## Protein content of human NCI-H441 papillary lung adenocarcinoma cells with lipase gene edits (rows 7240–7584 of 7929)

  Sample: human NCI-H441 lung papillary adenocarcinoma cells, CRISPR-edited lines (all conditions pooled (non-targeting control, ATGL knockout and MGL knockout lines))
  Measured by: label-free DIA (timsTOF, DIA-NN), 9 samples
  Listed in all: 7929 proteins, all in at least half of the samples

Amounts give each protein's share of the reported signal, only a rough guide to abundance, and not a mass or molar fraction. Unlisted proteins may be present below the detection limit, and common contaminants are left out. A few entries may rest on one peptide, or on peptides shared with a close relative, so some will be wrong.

  MFSD3 [Q96ES6]  5 ppm, found in 8 of 9
  IFI44 [Q8TCB0]  5 ppm, found in 8 of 9
  LIN52 [Q52LA3]  5 ppm, found in 6 of 9
  FBXO11 [Q86XK2]  5 ppm
  AXIN1 [O15169]  5 ppm, found in 7 of 9
  CRYBG2 [Q8N1P7]  5 ppm
  LAPTM4A [Q15012]  5 ppm, found in 5 of 9
  EGR1 [P18146]  5 ppm, found in 7 of 9
  NUS1 [Q96E22]  5 ppm, found in 8 of 9
  TTC12 [Q9H892]  5 ppm
  MAF1 [Q9H063]  5 ppm
  ADAT2 [Q7Z6V5]  5 ppm
  YDJC [A8MPS7]  5 ppm, found in 6 of 9
  SP140L [Q9H930]  5 ppm, found in 8 of 9
  POLI [Q9UNA4]  5 ppm, found in 8 of 9
  NEK1 [Q96PY6]  5 ppm, found in 8 of 9
  HYAL2 [Q12891]  5 ppm, found in 7 of 9
  GTF2H3 [Q13889]  5 ppm
  ACTMAP [Q5BKX5]  5 ppm, found in 8 of 9
  C3orf38 [Q5JPI3]  5 ppm
  GSDMA [Q96QA5]  4.9 ppm, found in 7 of 9
  SSX2IP [Q9Y2D8]  4.9 ppm
  USP35 [Q9P2H5]  4.9 ppm
  HACE1 [Q8IYU2]  4.9 ppm, found in 8 of 9
  TCF19 [Q9Y242]  4.9 ppm
  C16orf87 [Q6PH81]  4.9 ppm
  RNLS [Q5VYX0]  4.9 ppm
  WDCP [Q9H6R7]  4.9 ppm, found in 8 of 9
  CASD1 [Q96PB1]  4.9 ppm
  DOT1L [Q8TEK3]  4.9 ppm, found in 7 of 9
  TNFAIP3 [P21580]  4.9 ppm, found in 8 of 9
  ZNF574 [Q6ZN55]  4.9 ppm, found in 7 of 9
  FIRRM [Q9NSG2]  4.9 ppm, found in 8 of 9
  PIAS4 [Q8N2W9]  4.9 ppm, found in 7 of 9
  PLCD1 [P51178]  4.9 ppm, found in 6 of 9
  GANC [Q8TET4]  4.9 ppm, found in 8 of 9
  TTC14 [Q96N46]  4.8 ppm, found in 8 of 9
  KIF1C [O43896]  4.8 ppm, found in 8 of 9
  MGAT4B [Q9UQ53]  4.8 ppm, found in 7 of 9
  MLXIP [Q9HAP2]  4.8 ppm
  SERGEF [Q9UGK8]  4.8 ppm
  RCHY1 [Q96PM5]  4.8 ppm
  DENND1B [Q6P3S1]  4.8 ppm, found in 8 of 9
  MED6 [O75586]  4.8 ppm
  UBE2J2 [Q8N2K1]  4.8 ppm
  PABIR1 [Q96E09]  4.8 ppm, found in 8 of 9
  TMEM39A [Q9NV64]  4.8 ppm, found in 8 of 9
  WDR20 [Q8TBZ3]  4.8 ppm, found in 8 of 9
  FN3K [Q9H479]  4.8 ppm, found in 7 of 9
  RNPEPL1 [Q9HAU8]  4.8 ppm, found in 8 of 9
  ENTPD5 [O75356]  4.7 ppm
  HIF1A [Q16665]  4.7 ppm, found in 7 of 9
  STK16 [O75716]  4.7 ppm, found in 7 of 9
  LDOC1 [O95751]  4.7 ppm, found in 7 of 9
  AP4E1 [Q9UPM8]  4.7 ppm
  PJA2 [O43164]  4.7 ppm
  RBL1 [P28749]  4.7 ppm, found in 8 of 9
  TMEM120B [A0PK00]  4.7 ppm, found in 8 of 9
  FANCB [Q8NB91]  4.7 ppm, found in 8 of 9
  GTPBP3 [Q969Y2]  4.7 ppm
  MRFAP1L2 [B2RBV5]  4.7 ppm, found in 8 of 9
  ULK1 [O75385]  4.7 ppm
  PGR [P06401]  4.7 ppm, found in 5 of 9
  ENTR1 [Q96C92]  4.7 ppm, found in 6 of 9
  ESPL1 [Q14674]  4.7 ppm
  ANKRD10 [Q9NXR5]  4.7 ppm, found in 8 of 9
  CASTOR2 [A6NHX0]  4.7 ppm
  CNTRL [Q7Z7A1]  4.7 ppm, found in 7 of 9
  TCTN3 [Q6NUS6]  4.7 ppm, found in 7 of 9
  GRB10 [Q13322]  4.7 ppm
  MAGEF1 [Q9HAY2]  4.6 ppm, found in 8 of 9
  ZNF316 [A6NFI3]  4.6 ppm, found in 8 of 9
  EEF1AKMT2 [Q5JPI9]  4.6 ppm, found in 8 of 9
  CES2 [O00748]  4.6 ppm, found in 7 of 9
  SELENOM [Q8WWX9]  4.6 ppm
  CLEC16A [Q2KHT3]  4.6 ppm
  TMEM120A [Q9BXJ8]  4.6 ppm, found in 8 of 9
  FAAP100 [Q0VG06]  4.6 ppm
  GPC4 [O75487]  4.6 ppm, found in 8 of 9
  MEF2A [Q02078]  4.6 ppm, found in 7 of 9
  TRPM7 [Q96QT4]  4.6 ppm, found in 7 of 9
  SLAMF7 [Q9NQ25]  4.6 ppm, found in 7 of 9
  DKK1 [O94907]  4.6 ppm
  MTRF1L [Q9UGC7]  4.6 ppm
  IFIT3 [O14879]  4.6 ppm, found in 8 of 9
  WDR19 [Q8NEZ3]  4.6 ppm, found in 7 of 9
  AKIRIN2 [Q53H80]  4.6 ppm, found in 8 of 9
  NPHP3 [Q7Z494]  4.6 ppm
  ERCC8 [Q13216]  4.6 ppm, found in 8 of 9
  TAGLN3 [Q9UI15]  4.5 ppm, found in 8 of 9
  TPST1 [O60507]  4.5 ppm, found in 8 of 9
  PASK [Q96RG2]  4.5 ppm, found in 8 of 9
  LYPD3 [O95274]  4.5 ppm, found in 8 of 9
  RIC1 [Q4ADV7]  4.5 ppm, found in 8 of 9
  RCCD1 [A6NED2]  4.5 ppm, found in 8 of 9
  ZFP64 [Q9NTW7]  4.5 ppm
  FRA10AC1 [Q70Z53]  4.5 ppm
  SGPP2 [Q8IWX5]  4.5 ppm, found in 7 of 9
  CLN3 [Q13286]  4.5 ppm
  ACBD7 [Q8N6N7]  4.5 ppm
  UBE2D2 [P62837]  4.5 ppm, found in 8 of 9
  ACTR3B [Q9P1U1]  4.5 ppm, found in 6 of 9
  COP1 [Q8NHY2]  4.5 ppm, found in 8 of 9
  B3GNT5 [Q9BYG0]  4.5 ppm, found in 8 of 9
  RHBDF1 [Q96CC6]  4.5 ppm
  SYT12 [Q8IV01]  4.5 ppm, found in 6 of 9
  MRTFA [Q969V6]  4.5 ppm
  CHD9 [Q3L8U1]  4.5 ppm, found in 7 of 9
  DDX60L [Q5H9U9]  4.5 ppm, found in 7 of 9
  FAAH2 [Q6GMR7]  4.4 ppm, found in 7 of 9
  EEPD1 [Q7L9B9]  4.4 ppm
  HMGXB4 [Q9UGU5]  4.4 ppm
  TMPRSS13 [Q9BYE2]  4.4 ppm, found in 7 of 9
  SPRY4 [Q9C004]  4.4 ppm
  LAGE3 [Q14657]  4.4 ppm, found in 7 of 9
  FANCL [Q9NW38]  4.4 ppm, found in 6 of 9
  ARHGEF40 [Q8TER5]  4.4 ppm, found in 7 of 9
  METTL17 [Q9H7H0]  4.4 ppm
  CHST3 [Q7LGC8]  4.4 ppm
  SSH1 [Q8WYL5]  4.4 ppm
  RAD51 [Q06609]  4.4 ppm, found in 8 of 9
  DTNB/DTNA [O60941]  4.4 ppm
  POLR2K [P53803]  4.4 ppm, found in 8 of 9
  RBM38 [Q9H0Z9]  4.4 ppm, found in 8 of 9
  PPIP5K1 [Q6PFW1]  4.4 ppm
  PPP2R3C [Q969Q6]  4.4 ppm, found in 7 of 9
  CDS1 [Q92903]  4.4 ppm
  AASS [Q9UDR5]  4.3 ppm
  COX18 [Q8N8Q8]  4.3 ppm
  CMTM3 [Q96MX0]  4.3 ppm, found in 6 of 9
  CENPL [Q8N0S6]  4.3 ppm, found in 8 of 9
  TIPIN [Q9BVW5]  4.3 ppm, found in 7 of 9
  KMT5A [Q9NQR1]  4.3 ppm
  C7orf25 [Q9BPX7]  4.3 ppm, found in 7 of 9
  RNASEH1 [O60930]  4.3 ppm, found in 7 of 9
  NMU [P48645]  4.3 ppm
  YY1AP1 [Q9H869]  4.3 ppm, found in 5 of 9
  TAPT1 [Q6NXT6]  4.3 ppm
  TERF1 [P54274]  4.3 ppm, found in 8 of 9
  AP5B1 [Q2VPB7]  4.3 ppm
  ZZZ3 [Q8IYH5]  4.3 ppm, found in 7 of 9
  NSUN3 [Q9H649]  4.3 ppm
  TTMP [Q5BVD1]  4.3 ppm, found in 8 of 9
  TENT4A [Q5XG87]  4.3 ppm, found in 7 of 9
  MKNK2 [Q9HBH9]  4.3 ppm, found in 8 of 9
  SINHCAF [Q9NP50]  4.2 ppm
  SPTLC3 [Q9NUV7]  4.2 ppm
  CP [P00450]  4.2 ppm, found in 8 of 9
  RXYLT1 [Q9Y2B1]  4.2 ppm, found in 8 of 9
  DOK1 [Q99704]  4.2 ppm, found in 7 of 9
  CEP76 [Q8TAP6]  4.2 ppm, found in 6 of 9
  ZFHX3 [Q15911]  4.2 ppm, found in 8 of 9
  CCDC32 [Q9BV29]  4.2 ppm, found in 8 of 9
  BTBD10 [Q9BSF8]  4.2 ppm, found in 6 of 9
  MAP2K5 [Q13163]  4.2 ppm, found in 8 of 9
  MIER3 [Q7Z3K6]  4.2 ppm
  USP20 [Q9Y2K6]  4.2 ppm, found in 5 of 9
  HIPK1/HIPK2 [Q86Z02]  4.2 ppm, found in 7 of 9
  IFT122 [Q9HBG6]  4.2 ppm
  ITGA5 [P08648]  4.2 ppm, found in 6 of 9
  SMYD4 [Q8IYR2]  4.2 ppm, found in 8 of 9
  TNFAIP8 [O95379]  4.2 ppm, found in 8 of 9
  ZFYVE26 [Q68DK2]  4.2 ppm
  SS18L1 [O75177]  4.2 ppm
  BICRAL [Q6AI39]  4.1 ppm, found in 7 of 9
  TLN2 [Q9Y4G6]  4.1 ppm, found in 7 of 9
  KATNIP [O60303]  4.1 ppm, found in 8 of 9
  PRG4 [Q92954]  4.1 ppm, found in 6 of 9
  PTPN3 [P26045]  4.1 ppm, found in 6 of 9
  PTOV1 [Q86YD1]  4.1 ppm, found in 8 of 9
  SPIN4 [Q56A73]  4.1 ppm
  STAMBPL1 [Q96FJ0]  4.1 ppm, found in 6 of 9
  TOMM7 [Q9P0U1]  4.1 ppm, found in 8 of 9
  PIK3IP1 [Q96FE7]  4.1 ppm
  UQCR11 [O14957]  4.1 ppm, found in 6 of 9
  ANKRD39 [Q53RE8]  4.1 ppm, found in 6 of 9
  ATG4C [Q96DT6]  4.1 ppm, found in 8 of 9
  BBS2 [Q9BXC9]  4.1 ppm, found in 8 of 9
  PLEKHG1 [Q9ULL1]  4.1 ppm
  PCDHGC3 [Q9UN70]  4.1 ppm, found in 8 of 9
  NOS1AP [O75052]  4.1 ppm, found in 6 of 9
  TEAD4 [Q15561]  4.1 ppm, found in 8 of 9
  RTL8A [Q9BWD3]  4.1 ppm, found in 8 of 9
  ZMAT5 [Q9UDW3]  4.1 ppm, found in 8 of 9
  MMP9 [P14780]  4.1 ppm, found in 8 of 9
  COBL [O75128]  4.1 ppm, found in 8 of 9
  CDR2 [Q01850]  4.1 ppm
  ZDHHC21 [Q8IVQ6]  4 ppm, found in 8 of 9
  NCR3LG1 [Q68D85]  4 ppm, found in 7 of 9
  FAT1 [Q14517]  4 ppm
  CLASRP [Q8N2M8]  4 ppm, found in 8 of 9
  RASEF [Q8IZ41]  4 ppm, found in 8 of 9
  S100PBP [Q96BU1]  4 ppm, found in 8 of 9
  LY6K [Q17RY6]  4 ppm, found in 7 of 9
  HOMEZ [Q8IX15]  4 ppm, found in 8 of 9
  PLXNB1 [O43157]  4 ppm, found in 7 of 9
  ASH1L [Q9NR48]  4 ppm, found in 7 of 9
  AGPAT4 [Q9NRZ5]  4 ppm, found in 8 of 9
  SH3YL1 [Q96HL8]  4 ppm, found in 7 of 9
  GPC1 [P35052]  4 ppm, found in 8 of 9
  NFATC3 [Q12968]  4 ppm, found in 7 of 9
  ZNF273 [Q14593]  4 ppm, found in 7 of 9
  CDKN1B [P46527]  4 ppm
  RPP14 [O95059]  4 ppm
  KLHDC10 [Q6PID8]  4 ppm
  CCDC88A [Q3V6T2]  4 ppm, found in 8 of 9
  PCGF5 [Q86SE9]  4 ppm, found in 8 of 9
  NKIRAS1 [Q9NYS0]  4 ppm, found in 8 of 9
  MTCL1 [Q9Y4B5]  4 ppm, found in 7 of 9
  SECISBP2 [Q96T21]  4 ppm, found in 7 of 9
  XAGE1A [Q9HD64]  4 ppm, found in 8 of 9
  NFAT5 [O94916]  4 ppm, found in 8 of 9
  ADCY3 [O60266]  3.9 ppm, found in 7 of 9
  CFAP410 [O43822]  3.9 ppm, found in 7 of 9
  ADGRA3 [Q8IWK6]  3.9 ppm
  ATP9B [O43861]  3.9 ppm, found in 5 of 9
  TECPR2 [O15040]  3.9 ppm, found in 6 of 9
  TFPT [P0C1Z6]  3.9 ppm
  PLLP [Q9Y342]  3.9 ppm, found in 8 of 9
  PHC3 [Q8NDX5]  3.9 ppm, found in 8 of 9
  ATG4A [Q8WYN0]  3.9 ppm, found in 7 of 9
  STK38L [Q9Y2H1]  3.9 ppm, found in 6 of 9
  KPTN [Q9Y664]  3.9 ppm, found in 6 of 9
  IMPDH1 [P20839]  3.9 ppm, found in 8 of 9
  TRIM44 [Q96DX7]  3.9 ppm, found in 7 of 9
  ARR3 [P36575]  3.9 ppm, found in 5 of 9
  ARHGEF6 [Q15052]  3.9 ppm, found in 8 of 9
  DNMT3A [Q9Y6K1]  3.9 ppm, found in 7 of 9
  ELL2 [O00472]  3.9 ppm, found in 8 of 9
  HACD4 [Q5VWC8]  3.9 ppm
  MAPRE2 [Q15555]  3.9 ppm
  KATNBL1 [Q9H079]  3.9 ppm
  OIP5 [O43482]  3.9 ppm, found in 8 of 9
  RBBP8 [Q99708]  3.9 ppm
  TYK2 [P29597]  3.8 ppm, found in 5 of 9
  THAP4 [Q8WY91]  3.8 ppm, found in 8 of 9
  ZNF654 [Q8IZM8]  3.8 ppm
  ARHGAP26 [Q9UNA1]  3.8 ppm, found in 6 of 9
  PCGF1 [Q9BSM1]  3.8 ppm, found in 6 of 9
  FXYD3 [Q14802]  3.8 ppm
  ADGRE2 [Q9UHX3]  3.8 ppm
  SENP2 [Q9HC62]  3.8 ppm, found in 8 of 9
  TRAF3IP1 [Q8TDR0]  3.8 ppm, found in 7 of 9
  GARRE1 [O15063]  3.8 ppm, found in 8 of 9
  RFK [Q969G6]  3.8 ppm, found in 7 of 9
  GPSM3 [Q9Y4H4]  3.8 ppm, found in 7 of 9
  MOSPD3 [O75425]  3.8 ppm, found in 6 of 9
  NHLRC3 [Q5JS37]  3.8 ppm, found in 6 of 9
  LAT2 [Q9GZY6]  3.8 ppm
  FAM83E [Q2M2I3]  3.8 ppm, found in 7 of 9
  RIN3 [Q8TB24]  3.8 ppm, found in 8 of 9
  ZDHHC4 [Q9NPG8]  3.8 ppm, found in 6 of 9
  HMBOX1 [Q6NT76]  3.8 ppm, found in 8 of 9
  NEURL4 [Q96JN8]  3.8 ppm, found in 7 of 9
  CGNL1 [Q0VF96]  3.8 ppm, found in 6 of 9
  MICALL2 [Q8IY33]  3.8 ppm
  KDM4B [O94953]  3.7 ppm
  SAMTOR [Q1RMZ1]  3.7 ppm, found in 8 of 9
  SVBP [Q8N300]  3.7 ppm
  RMI1 [Q9H9A7]  3.7 ppm
  SFR1 [Q86XK3]  3.7 ppm, found in 8 of 9
  MED26 [O95402]  3.7 ppm
  SASS6 [Q6UVJ0]  3.7 ppm, found in 7 of 9
  SGPP1 [Q9BX95]  3.7 ppm, found in 7 of 9
  IGFBP2 [P18065]  3.7 ppm
  RAD1 [O60671]  3.7 ppm
  PRKACB [P22694]  3.7 ppm
  RPAIN [Q86UA6]  3.7 ppm, found in 8 of 9
  SETD1B [Q9UPS6]  3.7 ppm, found in 7 of 9
  TYW3 [Q6IPR3]  3.7 ppm, found in 5 of 9
  HROB [Q8N3J3]  3.6 ppm, found in 8 of 9
  DHRSX [Q8N5I4]  3.6 ppm, found in 7 of 9
  NCF4 [Q15080]  3.6 ppm, found in 7 of 9
  MLH3 [Q9UHC1]  3.6 ppm, found in 6 of 9
  SLC37A1 [P57057]  3.6 ppm, found in 7 of 9
  TPST2 [O60704]  3.6 ppm, found in 6 of 9
  CLSTN3 [Q9BQT9]  3.6 ppm, found in 8 of 9
  XXYLT1 [Q8NBI6]  3.6 ppm, found in 7 of 9
  BCLAF3 [A2AJT9]  3.6 ppm
  SLC25A35 [Q3KQZ1]  3.6 ppm, found in 8 of 9
  ZBED4 [O75132]  3.6 ppm, found in 6 of 9
  CNEP1R1 [Q8N9A8]  3.6 ppm
  ADGRL2 [O95490]  3.6 ppm, found in 7 of 9
  ICE1 [Q9Y2F5]  3.6 ppm
  UHMK1 [Q8TAS1]  3.6 ppm, found in 8 of 9
  SREK1IP1 [Q8N9Q2]  3.6 ppm, found in 8 of 9
  SLC38A2 [Q96QD8]  3.6 ppm
  OGFOD2 [Q6N063]  3.6 ppm, found in 8 of 9
  GPR180 [Q86V85]  3.5 ppm
  ITGB3BP [Q13352]  3.5 ppm, found in 8 of 9
  OTUD5 [Q96G74]  3.5 ppm, found in 7 of 9
  RESF1 [Q9HCM1]  3.5 ppm, found in 8 of 9
  C9orf40 [Q8IXQ3]  3.5 ppm, found in 8 of 9
  TCF3 [P15923]  3.5 ppm, found in 6 of 9
  GORASP1 [Q9BQQ3]  3.5 ppm, found in 8 of 9
  BNIP3 [Q12983]  3.5 ppm
  MREG [Q8N565]  3.5 ppm
  IGF1R [P08069]  3.5 ppm, found in 6 of 9
  XPA [P23025]  3.5 ppm, found in 5 of 9
  PEDS1 [A5PLL7]  3.5 ppm, found in 7 of 9
  EPC1 [Q9H2F5]  3.5 ppm, found in 8 of 9
  KDR [P35968]  3.5 ppm
  TRIM59 [Q8IWR1]  3.5 ppm
  CALHM2 [Q9HA72]  3.5 ppm
  SAMD9L [Q8IVG5]  3.5 ppm, found in 8 of 9
  ZCRB1 [Q8TBF4]  3.4 ppm
  TRAF1 [Q13077]  3.4 ppm, found in 8 of 9
  IFIT2 [P09913]  3.4 ppm, found in 5 of 9
  KBTBD6 [Q86V97]  3.4 ppm, found in 7 of 9
  TFE3 [P19532]  3.4 ppm, found in 6 of 9
  TBC1D14 [Q9P2M4]  3.4 ppm, found in 8 of 9
  NSD1 [Q96L73]  3.4 ppm
  PDE4A [P27815]  3.4 ppm, found in 8 of 9
  GXYLT1 [Q4G148]  3.4 ppm
  SMIM12 [Q96EX1]  3.4 ppm
  TMEM44 [Q2T9K0]  3.4 ppm, found in 8 of 9
  GPR108 [Q9NPR9]  3.4 ppm, found in 6 of 9
  AIG1 [Q9NVV5]  3.4 ppm, found in 7 of 9
  SNRNP48 [Q6IEG0]  3.4 ppm, found in 8 of 9
  FOXM1 [Q08050]  3.4 ppm, found in 7 of 9
  ZNF532 [Q9HCE3]  3.3 ppm
  MICB [Q29980]  3.3 ppm, found in 7 of 9
  CHSY1 [Q86X52]  3.3 ppm, found in 8 of 9
  PRNP [P04156]  3.3 ppm
  HECA [Q9UBI9]  3.3 ppm, found in 7 of 9
  POLL [Q9UGP5]  3.3 ppm, found in 8 of 9
  UBE2E3 [Q969T4]  3.3 ppm
  PRR12 [Q9ULL5]  3.3 ppm
  BTG1 [P62324]  3.3 ppm, found in 5 of 9
  SCNM1 [Q9BWG6]  3.3 ppm, found in 8 of 9
  SIK2 [Q9H0K1]  3.3 ppm
  NHSL1 [Q5SYE7]  3.3 ppm, found in 8 of 9
  ZNF462 [Q96JM2]  3.3 ppm, found in 8 of 9
  HGFAC [Q04756]  3.3 ppm, found in 7 of 9
  ATG14 [Q6ZNE5]  3.3 ppm, found in 8 of 9
  KLHL24 [Q6TFL4]  3.3 ppm, found in 7 of 9
  THEM4 [Q5T1C6]  3.3 ppm, found in 6 of 9
  LIG4 [P49917]  3.3 ppm
  TULP4 [Q9NRJ4]  3.3 ppm
  CLIP4 [Q8N3C7]  3.3 ppm, found in 6 of 9
  IL27RA [Q6UWB1]  3.3 ppm, found in 5 of 9
  CCNT2 [O60583]  3.2 ppm, found in 8 of 9
  GPAM [Q9HCL2]  3.2 ppm
  SENP6 [Q9GZR1]  3.2 ppm, found in 8 of 9
  SERF2 [P84101]  3.2 ppm, found in 5 of 9